Uncharacterized protein (SDF2L1), Gallus gallus

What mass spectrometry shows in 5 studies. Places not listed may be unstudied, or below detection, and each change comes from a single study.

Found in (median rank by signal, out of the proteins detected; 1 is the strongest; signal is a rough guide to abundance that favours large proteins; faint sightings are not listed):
* bursa of Fabricius (Gallus gallus with Reticuloendotheliosis virus) — no. 1400 of 5600 (1 study)
* liver — no. 1800 of 5300 (1 study)
* DT40 cells — no. 3400 of 6100 (1 study)
* midbrain — no. 4000 of 5800 (1 study)

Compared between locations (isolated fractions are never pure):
* migrasomes (collagen) vs cell body, in Gallus gallus embryo cells: 2.7-fold higher (n=3)
* migrasomes (trypsin) vs cell body, in Gallus gallus embryo cells: 2.7-fold higher (n=2)